## Nuclear pore-enriched fraction of human DLD-1 cells with auxin-degradable NUP153, untreated (label-free) [1-562 of 2250]

NUP153 is one of three nucleoporins forming the basket on the nuclear face of the pore, together with NUP50 and TPR. In these DLD-1 colorectal cancer cells both NUP153 alleles carry an auxin-inducible degron; this sample is from untreated cells with NUP153 intact. Pore-containing material was enriched by extracting cells with Triton X-100, low SDS and RNase, then eluting with Empigen BB.

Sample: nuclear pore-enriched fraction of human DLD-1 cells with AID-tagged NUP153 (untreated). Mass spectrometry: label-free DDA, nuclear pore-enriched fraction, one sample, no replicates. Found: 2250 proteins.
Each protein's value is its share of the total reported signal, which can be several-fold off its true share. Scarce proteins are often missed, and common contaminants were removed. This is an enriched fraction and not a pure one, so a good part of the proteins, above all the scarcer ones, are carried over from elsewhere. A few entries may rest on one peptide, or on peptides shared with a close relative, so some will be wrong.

Rank,Gene name,Protein id,Abundance (%)
1,PLEC,Q15149,7
2,LMNA,P02545,4.9
3,GAPDH,P04406,3.3
4,RCC2,Q9P258,2.8
5,DSP,P15924,2.4
6,SFPQ,P23246,2
7,PARP1,P09874,1.9
8,NONO,Q15233,1.6
9,LMNB1,P20700,1.5
10,AHNAK,Q09666,1.5
11,HNRNPL,P14866,1.2
12,SPTBN1,Q01082,1.1
13,HNRNPA3,P51991,1.1
14,HNRNPC,P07910,1.1
15,LMNB2,Q03252,1
16,SPTAN1,Q13813,1
17,HNRNPU,Q00839,1
18,HNRNPA2B1,P22626,0.97
19,HNRNPA1,P09651,0.95
20,PPL,O60437,0.83
21,FLNA,P21333,0.83
22,SYNCRIP,O60506,0.81
23,NPM1,P06748,0.71
24,TPR,P12270,0.65
25,LRWD1,Q9UFC0,0.61
26,HNRNPR,O43390,0.59
27,DSG2,Q14126,0.59
28,NOP56,O00567,0.59
29,DDX21,Q9NR30,0.56
30,LIMA1,Q9UHB6,0.56
31,DDX5,P17844,0.55
32,KHDRBS1,Q07666,0.52
33,CORO1A,P31146,0.51
34,SEPTIN9,Q9UHD8,0.48
35,MISP,Q8IVT2,0.48
36,PRPF8,Q6P2Q9,0.47
37,SNRNP200,O75643,0.47
38,PTBP1,P26599,0.47
39,CORO1C,Q9ULV4,0.46
40,DDX17,Q92841,0.45
41,PKP2,Q99959,0.45
42,SMCHD1,A6NHR9,0.44
43,SNRNP70,P08621,0.43
44,HMGB2,P26583,0.39
45,JUP,P14923,0.39
46,CORO1B,Q9BR76,0.39
47,CTTN,Q14247,0.38
48,PPIA,P62937,0.35
49,TOP2A,P11388,0.35
50,ILF3,Q12906,0.35
51,DEK,P35659,0.35
52,FUS,P35637,0.35
53,HNRNPA0,Q13151,0.34
54,PPIB,P23284,0.34
55,RBM14,Q96PK6,0.34
56,TJP1,Q07157,0.33
57,LMO7,Q8WWI1,0.33
58,HSPA8,P11142,0.33
59,SMC3,Q9UQE7,0.31
60,SRSF3,P84103,0.31
61,MCM3,P25205,0.3
62,ACIN1,Q9UKV3,0.29
63,EZR,P15311,0.28
64,EFTUD2,Q15029,0.28
65,HNRNPK,P61978,0.28
66,TCOF1,Q13428,0.27
67,RANBP2,P49792,0.27
68,FLNB,O75369,0.27
69,CGN,Q9P2M7,0.26
70,THOC2,Q8NI27,0.26
71,SMC1A,Q14683,0.26
72,PRPF19,Q9UMS4,0.26
73,TAF15,Q92804,0.25
74,PSIP1,O75475,0.25
75,CHD4,Q14839,0.24
76,PSPC1,Q8WXF1,0.24
77,HMGB1,P09429,0.24
78,NOLC1,Q14978,0.23
79,BUB3,O43684,0.22
80,MCM6,Q14566,0.22
81,TOP1,P11387,0.22
82,EWSR1,Q01844,0.21
83,FBL,P22087,0.21
84,HCFC1,P51610,0.21
85,RALY,Q9UKM9,0.21
86,PDCD11,Q14690,0.21
87,ALDOA,P04075,0.2
88,THRAP3,Q9Y2W1,0.2
89,ARPC1B,O15143,0.2
90,PRPF40A,O75400,0.2
91,NCL,P19338,0.2
92,MCM4,P33991,0.2
93,SUB1,P53999,0.19
94,MAP4,P27816,0.19
95,HSPA5,P11021,0.19
96,POF1B,Q8WVV4,0.19
97,SRRM2,Q9UQ35,0.19
98,RBMX,P38159,0.18
99,ARID1A,O14497,0.18
100,MKI67,P46013,0.18
101,NUP133,Q8WUM0,0.18
102,SUPT16H,Q9Y5B9,0.18
103,DHX9,Q08211,0.18
104,MYH9,P35579,0.18
105,SAFB,Q15424,0.18
106,CRYZ,Q08257,0.18
107,SSRP1,Q08945,0.18
108,PCNA,P12004,0.17
109,TOP2B,Q02880,0.17
110,ACTG1,P63261,0.17
111,ADD1,P35611,0.17
112,DNMT1,P26358,0.17
113,UBTF,P17480,0.17
114,MCM2,P49736,0.17
115,ACTR2,P61160,0.17
116,TJP2,Q9UDY2,0.17
117,MCM7,P33993,0.16
118,MCM5,P33992,0.15
119,RECQL,P46063,0.15
120,SEPTIN11,Q9NVA2,0.15
121,DHX15,O43143,0.15
122,NOP58,Q9Y2X3,0.15
123,MYO1C,O00159,0.15
124,ACTR3,P61158,0.14
125,MYO1B,O43795,0.14
126,CAPZA1,P52907,0.14
127,SMARCC2,Q8TAQ2,0.14
128,SF3B2,Q13435,0.14
129,RBBP4,Q09028,0.14
130,SF3B3,Q15393,0.14
131,SMARCC1,Q92922,0.14
132,RBBP7,Q16576,0.14
133,FKBP3,Q00688,0.14
134,RUVBL1,Q9Y265,0.14
135,ACTB,P60709,0.13
136,TUBB,P07437,0.13
137,NUP214,P35658,0.13
138,ABCF1,Q8NE71,0.13
139,SEPTIN7,Q16181,0.13
140,RAE1,P78406,0.13
141,CAPZB,P47756,0.13
142,CD2AP,Q9Y5K6,0.13
143,DDX23,Q9BUQ8,0.13
144,SRRM1,Q8IYB3,0.13
145,HNRNPD,Q14103,0.13
146,NUMA1,Q14980,0.12
147,BCLAF1,Q9NYF8,0.12
148,DYNC1H1,Q14204,0.12
149,HSD17B4,P51659,0.12
150,DDX3X,O00571,0.12
151,RBM25,P49756,0.12
152,MPRIP,Q6WCQ1,0.12
153,MDH2,P40926,0.12
154,ILF2,Q12905,0.12
155,EIF2A,Q9BY44,0.12
156,CNN3,Q15417,0.12
157,WDR36,ENSG00000134987,0.12
158,APEX1,P27695,0.11
159,KTN1,Q86UP2,0.11
160,NT5E,P21589,0.11
161,NUP98,P52948,0.11
162,CKAP4,Q07065,0.11
163,ADNP,Q9H2P0,0.11
164,SNRNP40,Q96DI7,0.11
165,PKM,P14618,0.11
166,SART1,O43290,0.11
167,LAD1,O00515,0.11
168,CRYBG1,Q9Y4K1,0.11
169,MACF1,Q9UPN3,0.11
170,SVIL,O95425,0.11
171,HNRNPAB,Q99729,0.11
172,THOC1,Q96FV9,0.1
173,TBL3,Q12788,0.1
174,CBX5,P45973,0.1
175,RAD50,Q92878,0.1
176,RRBP1,Q9P2E9,0.1
177,ACTL6A,O96019,0.1
178,EPRS1,P07814,0.1
179,ALDH18A1,P54886,0.099
180,PA2G4,Q9UQ80,0.099
181,UACA,Q9BZF9,0.098
182,PCNT,O95613,0.097
183,PRKDC,P78527,0.097
184,TP53BP1,Q12888,0.097
185,ZNF638,Q14966,0.096
186,TRIM28,Q13263,0.096
187,LIG3,P49916,0.095
188,EML4,Q9HC35,0.095
189,TCERG1,O14776,0.094
190,SEPTIN2,Q15019,0.094
191,PRPF6,O94906,0.094
192,PNN,Q9H307,0.094
193,UHRF1,Q96T88,0.093
194,SMARCA4,P51532,0.093
195,GPRC5A,Q8NFJ5,0.092
196,NUP153,P49790,0.092
197,LUZP1,Q86V48,0.091
198,CPSF1,Q10570,0.09
199,NOP2,P46087,0.089
200,VILL,O15195,0.089
201,PKP3,Q9Y446,0.088
202,SMARCE1,Q969G3,0.087
203,NUP93,Q8N1F7,0.086
204,SF3B1,O75533,0.086
205,NUP160,Q12769,0.085
206,RNPS1,Q15287,0.085
207,RRP9,O43818,0.084
208,FAM98B,Q52LJ0,0.084
209,KDM1A,O60341,0.084
210,ADD3,Q9UEY8,0.084
211,NAT10,Q9H0A0,0.083
212,ARPC1A,Q92747,0.082
213,SMC5,Q8IY18,0.081
214,BAIAP2,Q9UQB8,0.081
215,SAP18,O00422,0.08
216,SAFB2,Q14151,0.08
217,WDR5,P61964,0.079
218,MYO1D,O94832,0.077
219,RACK1,P63244,0.076
220,CIRBP,Q14011,0.076
221,SMU1,Q2TAY7,0.076
222,BAZ1A,Q9NRL2,0.075
223,SNW1,Q13573,0.075
224,DNM2,P50570,0.075
225,HNRNPLL,Q8WVV9,0.074
226,PWP2,Q15269,0.074
227,CTNND1,O60716,0.073
228,SON,P18583,0.072
229,PDS5B,Q9NTI5,0.071
230,CDC42BPB,Q9Y5S2,0.071
231,RBM15,Q96T37,0.071
232,NUP62,P37198,0.07
233,MTA2,O94776,0.07
234,TASOR2,Q5VWN6,0.068
235,SIPA1L1,O43166,0.068
236,WDR3,Q9UNX4,0.068
237,POGZ,Q7Z3K3,0.067
238,WDR43,Q15061,0.066
239,EIF5B,O60841,0.066
240,NXF1,Q9UBU9,0.066
241,THOC6,Q86W42,0.066
242,BAIAP2L1,Q9UHR4,0.065
243,WDR33,Q9C0J8,0.065
244,AFDN,P55196,0.064
245,KIF2A,O00139,0.064
246,NUP88,Q99567,0.064
247,HDAC1,Q13547,0.064
248,LGALS8,O00214,0.064
249,SCEL,O95171,0.064
250,DBNL,Q9UJU6,0.063
251,MTREX,P42285,0.063
252,SMARCA5,O60264,0.062
253,AKAP9,Q99996,0.062
254,MRE11,P49959,0.062
255,TAF5,Q15542,0.062
256,PNKP,Q96T60,0.062
257,SRSF1,Q07955,0.062
258,POLR1A,O95602,0.062
259,FLOT1,O75955,0.062
260,OCLN,Q16625,0.061
261,HMGA1,P17096,0.061
262,RPL4,P36578,0.061
263,PLRG1,O43660,0.061
264,CDC5L,Q99459,0.061
265,SEH1L,Q96EE3,0.06
266,RCC1,P18754,0.06
267,THOC3,Q96J01,0.059
268,CHAMP1,Q96JM3,0.059
269,PRDX1,Q06830,0.059
270,RFC1,P35251,0.059
271,CEBPZ,Q03701,0.058
272,NUP188,Q5SRE5,0.058
273,YLPM1,P49750,0.057
274,PUF60,Q9UHX1,0.057
275,THOC5,Q13769,0.057
276,DDB1,Q16531,0.057
277,ZNF185,O15231,0.056
278,PPP1R12A,O14974,0.056
279,VRK1,Q99986,0.056
280,SNRPD3,P62318,0.056
281,SMC6,Q96SB8,0.055
282,METAP1,P53582,0.055
283,USP39,Q53GS9,0.055
284,NUP54,Q7Z3B4,0.055
285,CSTF1,Q05048,0.054
286,NUP205,Q92621,0.054
287,RBBP6,Q7Z6E9,0.053
288,XRCC1,P18887,0.053
289,ZFR,Q96KR1,0.053
290,GATAD2A,Q86YP4,0.053
291,NUP37,Q8NFH4,0.052
292,ZMYM2,Q9UBW7,0.052
293,EP400,Q96L91,0.052
294,IK,Q13123,0.051
295,CDH1,P12830,0.051
296,WDR1,O75083,0.051
297,CPSF6,Q16630,0.051
298,PBRM1,Q86U86,0.051
299,GTF3C4,Q9UKN8,0.051
300,CLTC,Q00610,0.05
301,MYL6,P60660,0.05
302,NUP107,P57740,0.05
303,FIP1L1,Q6UN15,0.049
304,NUP210,Q8TEM1,0.049
305,PCBP1,Q15365,0.049
306,GTF3C1,Q12789,0.049
307,SUPT6H,Q7KZ85,0.048
308,BRD2,P25440,0.048
309,MTHFD1,P11586,0.048
310,DKC1,O60832,0.047
311,RIF1,Q5UIP0,0.047
312,MAP7,Q14244,0.046
313,ARPC2,O15144,0.046
314,CD59,P13987,0.046
315,HDAC2,Q92769,0.046
316,WDR82,Q6UXN9,0.046
317,GRHL2,Q6ISB3,0.046
318,SEC13,P55735,0.045
319,PRPF4,O43172,0.045
320,EVPL,Q92817,0.045
321,ZC3H11A,O75152,0.044
322,NUP155,O75694,0.044
323,EXOSC10,Q01780,0.044
324,RBM39,Q14498,0.044
325,RAD21,O60216,0.044
326,SRSF7,Q16629,0.043
327,ZNF207,O43670,0.043
328,SF3A1,Q15459,0.043
329,DDX46,Q7L014,0.043
330,DDX1,Q92499,0.042
331,FARSB,Q9NSD9,0.042
332,EPS8,Q12929,0.042
333,NUP58,Q9BVL2,0.042
334,PPIG,Q13427,0.042
335,SEPTIN8,Q92599,0.042
336,RPSA,P08865,0.042
337,FAM83H,Q6ZRV2,0.041
338,GDF15,Q99988,0.041
339,BRD4,O60885,0.041
340,EEF1A2,Q05639,0.041
341,ZMYND8,Q9ULU4,0.041
342,PPHLN1,Q8NEY8,0.041
343,CSRP1,P21291,0.041
344,KIAA1217,Q5T5P2,0.041
345,SRSF11,Q05519,0.04
346,PRKAR2A,P13861,0.04
347,CLIP2,Q9UDT6,0.04
348,MED1,Q15648,0.039
349,DPF2,Q92785,0.039
350,RUVBL2,Q9Y230,0.039
351,AATF,Q9NY61,0.039
352,ARGLU1,Q9NWB6,0.038
353,RPS3A,P61247,0.037
354,MTDH,Q86UE4,0.037
355,MPHOSPH8,Q99549,0.037
356,MLLT3,P42568,0.037
357,NUP35,Q8NFH5,0.037
358,CD55,P08174,0.037
359,RBM26,Q5T8P6,0.037
360,IARS1,P41252,0.036
361,NIP7,Q9Y221,0.036
362,ABLIM1,O14639,0.036
363,PRP4K,Q13523,0.036
364,RNF20,Q5VTR2,0.036
365,TMPO,ENSG00000120802,0.036
366,TASOR,Q9UK61,0.036
367,RANGAP1,P46060,0.036
368,NUP43,Q8NFH3,0.035
369,AP2A2,O94973,0.035
370,NBN,O60934,0.035
371,CPSF2,Q9P2I0,0.035
372,PHLDB2,Q86SQ0,0.035
373,XRCC5,P13010,0.035
374,PHF3,Q92576,0.035
375,DNAJA3,Q96EY1,0.034
376,IMPDH2,P12268,0.034
377,MED14,O60244,0.034
378,CHD1,O14646,0.034
379,AP2B1,P63010,0.034
380,MAP2,P11137,0.034
381,PPP1R10,Q96QC0,0.034
382,SLTM,Q9NWH9,0.033
383,ACTN4,O43707,0.033
384,UTP4,Q969X6,0.033
385,DIDO1,Q9BTC0,0.033
386,BPTF,Q12830,0.032
387,CLIP1,P30622,0.032
388,UBAP2L,Q14157,0.032
389,ASH2L,Q9UBL3,0.032
390,FEN1,P39748,0.032
391,TMEM209,Q96SK2,0.032
392,RBBP5,Q15291,0.032
393,DDX39B,Q13838,0.032
394,SRBD1,Q8N5C6,0.032
395,SMARCA2,P51531,0.032
396,KIF4A,O95239,0.031
397,UTP25,Q68CQ4,0.031
398,NSD3,Q9BZ95,0.031
399,MYO18A,Q92614,0.031
400,MED12,Q93074,0.031
401,EPB41,P11171,0.031
402,DLG1,Q12959,0.031
403,SEPTIN10,Q9P0V9,0.031
404,QARS1,P47897,0.031
405,AIMP1,Q12904,0.03
406,NIPBL,Q6KC79,0.03
407,TJP3,O95049,0.03
408,NOL8,Q76FK4,0.03
409,CTNNA1,P35221,0.03
410,DDX18,Q9NVP1,0.029
411,RING1,Q06587,0.029
412,RNF40,O75150,0.029
413,AAAS,Q9NRG9,0.029
414,GTF3C2,Q8WUA4,0.029
415,NOL6,Q9H6R4,0.029
416,ARID2,Q68CP9,0.029
417,SND1,Q7KZF4,0.029
418,PAFAH1B1,P43034,0.029
419,DCTN1,Q14203,0.029
420,YARS1,P54577,0.028
421,KIF2C,Q99661,0.028
422,ERC1,Q8IUD2,0.028
423,SRRT,Q9BXP5,0.028
424,SF1,Q15637,0.028
425,FAT1,Q14517,0.028
426,U2SURP,O15042,0.028
427,MORC2,Q9Y6X9,0.028
428,ZC3H4,Q9UPT8,0.027
429,LSR,Q86X29,0.027
430,MYH14,Q7Z406,0.027
431,DNTTIP2,Q5QJE6,0.027
432,EIF2S2,P20042,0.027
433,FLOT2,Q14254,0.027
434,TRIM25,Q14258,0.027
435,SH3KBP1,Q96B97,0.027
436,MFAP1,P55081,0.027
437,CBX3,Q13185,0.027
438,EPCAM,P16422,0.027
439,DARS1,P14868,0.026
440,WTAP,Q15007,0.026
441,PCF11,O94913,0.026
442,SERBP1,Q8NC51,0.026
443,CHD2,O14647,0.026
444,EIF4A3,P38919,0.026
445,DDX47,Q9H0S4,0.026
446,VIRMA,Q69YN4,0.026
447,CAPZA2,P47755,0.026
448,HEATR1,Q9H583,0.026
449,MPHOSPH10,O00566,0.026
450,ATAD2,Q6PL18,0.026
451,CMAS,Q8NFW8,0.026
452,SSBP1,Q04837,0.025
453,MED17,Q9NVC6,0.025
454,UTP15,Q8TED0,0.025
455,ARPC5,O15511,0.025
456,ACTBL2,Q562R1,0.025
457,LYAR,Q9NX58,0.025
458,CTDSPL2,Q05D32,0.025
459,HMGB3,O15347,0.025
460,ITGB4,P16144,0.025
461,DPYSL2,Q16555,0.025
462,CTNNB1,P35222,0.025
463,SUN1,O94901,0.025
464,RBM33,Q96EV2,0.025
465,API5,Q9BZZ5,0.025
466,EEF1A1,P68104,0.025
467,MCM3AP,O60318,0.025
468,ADAR,P55265,0.024
469,STAG2,Q8N3U4,0.024
470,CRAT,P43155,0.024
471,FXR1,P51114,0.024
472,NOL10,Q9BSC4,0.024
473,DRG1,Q9Y295,0.024
474,PHF6,Q8IWS0,0.024
475,ERCC3,P19447,0.024
476,RPA1,P27694,0.024
477,SUZ12,Q15022,0.024
478,NCOA5,Q9HCD5,0.024
479,U2AF2,P26368,0.024
480,EED,O75530,0.023
481,HSPA9,P38646,0.023
482,TPX2,Q9ULW0,0.023
483,CDC42BPA,Q5VT25,0.023
484,PATJ,Q8NI35,0.023
485,AHCTF1,Q8WYP5,0.023
486,LUC7L3,O95232,0.023
487,RTCB,Q9Y3I0,0.023
488,ZC3HC1,Q86WB0,0.023
489,CCT7,Q99832,0.023
490,POLR1B,Q9H9Y6,0.023
491,GGH,Q92820,0.023
492,VDAC1,P21796,0.023
493,PLS1,Q14651,0.023
494,NUP50,Q9UKX7,0.023
495,RAD23B,P54727,0.023
496,LGALS3,P17931,0.023
497,RPL3,P39023,0.023
498,CPSF7,Q8N684,0.023
499,WDR75,Q8IWA0,0.022
500,PLEKHA5,Q9HAU0,0.022
501,ABI1,Q8IZP0,0.022
502,TNKS1BP1,Q9C0C2,0.022
503,RSL1D1,O76021,0.022
504,USP6NL,Q92738,0.022
505,RUNX2,Q13950,0.022
506,SIN3A,Q96ST3,0.022
507,RPN1,P04843,0.022
508,TRA2B,P62995,0.022
509,AP2M1,Q96CW1,0.022
510,GATAD2B,Q8WXI9,0.022
511,TAF6,P49848,0.022
512,TWF1,Q12792,0.022
513,MYADM,Q96S97,0.021
514,BRD8,Q9H0E9,0.021
515,HSPA14,Q0VDF9,0.021
516,IWS1,Q96ST2,0.021
517,CHD8,Q9HCK8,0.021
518,EEF2,P13639,0.021
519,CDC40,O60508,0.021
520,EMG1,Q92979,0.021
521,ZMYM4,Q5VZL5,0.021
522,KDM1B,Q8NB78,0.021
523,CTR9,Q6PD62,0.021
524,TRRAP,Q9Y4A5,0.021
525,RBPJ,Q06330,0.021
526,RBM15B,Q8NDT2,0.021
527,CHERP,Q8IWX8,0.021
528,TMOD3,Q9NYL9,0.02
529,SUPT5H,O00267,0.02
530,SH3BGRL2,Q9UJC5,0.02
531,KIF23,Q02241,0.02
532,DYNC1I2,Q13409,0.02
533,PRSS23,O95084,0.02
534,KDM2A,Q9Y2K7,0.02
535,XPC,Q01831,0.02
536,MYH10,P35580,0.02
537,DMAP1,Q9NPF5,0.02
538,STT3B,Q8TCJ2,0.02
539,EPB41L2,O43491,0.02
540,DENR,O43583,0.02
541,GTF3C5,Q9Y5Q8,0.02
542,RPS14,P62263,0.02
543,NHS,Q6T4R5,0.02
544,RDX,P35241,0.019
545,MTA1,Q13330,0.019
546,RBM27,Q9P2N5,0.019
547,ATRX,P46100,0.019
548,RARS1,P54136,0.019
549,GTF3C3,Q9Y5Q9,0.019
550,DDX24,Q9GZR7,0.019
551,TRIOBP,Q9H2D6,0.019
552,HSPB1,P04792,0.019
553,ATXN2,Q99700,0.019
554,WDR89,Q96FK6,0.019
555,NOL11,Q9H8H0,0.019
556,NKRF,O15226,0.019
557,PLCB3,Q01970,0.019
558,DDX6,P26196,0.019
559,BMS1,Q14692,0.019
560,ZNF592,Q92610,0.019
561,LUC7L2,Q9Y383,0.019
562,TAF4,O00268,0.019

The fraction is dominated by plectin, lamins, RCC2, desmoplakin, PARP1 and hnRNPs, indicating a crude nuclear envelope and matrix preparation that also carries cytoskeletal and desmosomal components such as plakophilin-2 and junction plakoglobin. TPR ranks among the abundant proteins.